## CHLRE_06g271700v5 (Peptidase M20 dimerisation domain-containing protein), Chlamydomonas reinhardtii

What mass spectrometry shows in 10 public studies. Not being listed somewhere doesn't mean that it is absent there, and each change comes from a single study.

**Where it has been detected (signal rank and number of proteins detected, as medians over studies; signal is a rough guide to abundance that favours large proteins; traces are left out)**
* cultured cells — rank 1500 of 3500 (8 studies, middle half 1100 to 1800)

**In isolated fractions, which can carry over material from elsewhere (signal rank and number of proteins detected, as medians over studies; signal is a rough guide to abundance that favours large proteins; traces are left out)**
* thylakoids, BN-PAGE gel region — rank 82 of 820 (1 study)

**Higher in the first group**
* Chlamydomonas reinhardtii CC-4349 cells grown photoautotrophically | very low CO2 (24 h) vs high CO2, in wild type | 2.2-fold (n=6)
* Chlamydomonas reinhardtii CC-4349 cells grown photoautotrophically | very low CO2 (24 h) vs high CO2, in CP12 deletion mutant | 1.7-fold (n=6)